SPT15 – TATA-box-binding protein, Saccharomyces cerevisiae [P13393]

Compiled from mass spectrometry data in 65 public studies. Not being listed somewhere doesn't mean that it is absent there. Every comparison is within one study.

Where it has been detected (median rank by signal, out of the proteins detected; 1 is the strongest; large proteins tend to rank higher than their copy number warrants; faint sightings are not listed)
- cultured cells; rank 1500 of 3500 (55 studies, middle half 1300 to 1800)

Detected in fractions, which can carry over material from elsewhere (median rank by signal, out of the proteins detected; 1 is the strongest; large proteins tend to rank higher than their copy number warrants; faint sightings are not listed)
- cultured cells, chromatin; rank 320 of 4300 (2 studies, 310 to 340)
- cultured cells, ribosomes; rank 560 of 1900 (1 study)
- cultured cells, insoluble fraction; rank 930 of 3300 (1 study)
- cultured cells, 24,000 g pellet; rank 1000 of 3400 (1 study)

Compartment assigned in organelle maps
- nucleus; yeast cells

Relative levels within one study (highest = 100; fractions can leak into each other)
- fractions of cultured cells: whole 100, crude membranes 97, carbonate-washed membranes 70, ER membranes, Rtn1 immunoisolation 46
- fractions of cultured cells: 100 kDa filter retentate 100, 30 kDa filter retentate 55, 50 kDa filter retentate 27
- fractions of cultured cells: 1,000 g pellet 100, 3,000 g pellet 88, 24,000 g pellet 88, 78,000 g pellet 82, down to cytosol 41

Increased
- Saccharomyces cerevisiae anchor-away strain cells; Hsf1 depletion with Msn2/Msn4 deletion vs control strain, at 37 °C for 30 min: 1.7-fold (n=3)
- Saccharomyces cerevisiae cells; 2 h recovery vs YPE growth, wild type: 1.8-fold (n=3)

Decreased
- wild-type Saccharomyces cerevisiae cells grown in SCD medium; tunicamycin (4 h) vs untreated: 1.8-fold (n=4)
- wild-type Saccharomyces cerevisiae cells grown in SCD medium; tunicamycin (4 h) vs untreated, in rpn4 deletion cells: 1.5-fold (n=4)
- soluble fraction of Saccharomyces cerevisiae cultures; 42 °C for 30 min then recovery at 25 °C vs 25 °C: 2.5-fold (n=3)
- BY4741 yeast cells; NatB catalytic subunit (naa20) knockout vs wild type, both in synthetic complete medium at 30 °C: 2.4-fold (n=4)
- chromatin fraction of alpha-factor G1-arrested Saccharomyces cerevisiae cells; Zeocin vs untreated, in wild-type cells: 3-fold (n=3)
- Saccharomyces cerevisiae BY4741 cells; 2 h glycerol at 37°C vs glucose, wild type: 1.7-fold (n=4)
- whole-cell homogenate of Saccharomyces cerevisiae (strain SSY122) cells grown in SCD medium; 8 mM DTT (2 h) vs untreated: 1.5-fold (n=3)

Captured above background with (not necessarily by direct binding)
- anti-GFP pull-downs from Saccharomyces cerevisiae cells expressing GFP or GFP-Sgt1; GFP-Sgt1 pull-down vs GFP alone, at 30 °C: 2.1-fold (n=4)
- pull-downs with DNA baits from soluble protein extracts of wild-type Saccharomyces cerevisiae cells; telomeric DNA bait vs control DNA bait pull-down: 2.1-fold (n=4)
- anti-GFP pull-downs of Get3-TEV-GFP from Saccharomyces cerevisiae cells; Get3 D57E pull-down vs Get3 D57E F190D I193D (client-binding-deficient) pull-down: quantified only in Get3 DE (n=3)